WH2 domain-containing protein (WIPF2) in Gallus gallus

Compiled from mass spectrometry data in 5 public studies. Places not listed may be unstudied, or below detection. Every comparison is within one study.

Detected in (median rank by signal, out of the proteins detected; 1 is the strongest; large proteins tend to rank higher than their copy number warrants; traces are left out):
- brain [#2300 of 6300 (1 study)]
- midbrain [#2900 of 5800 (1 study)]
- chondrogenic micromass culture [#3700 of 5900 (1 study)]

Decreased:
- chondrogenic micromass cultures from chicken embryonic limb bud chondroprogenitor cells | day 15 vs day 1 of chondrogenic culture | quantified only in Day 1 (n=3)
- chondrogenic micromass cultures from chicken embryonic limb bud chondroprogenitor cells | day 6 vs day 1 of chondrogenic culture | quantified only in Day 1 (n=3)

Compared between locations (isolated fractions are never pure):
- Gallus gallus embryo cells | migrasomes (trypsin) vs cell body | 1.6x lower (n=2)

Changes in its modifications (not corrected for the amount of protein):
- S284 phosphorylation (A0A3Q3AFG2): chicken embryos (blastoderm) | diapause (cold storage at 16 °C for about a week) vs fresh | 1.6x higher (n=3)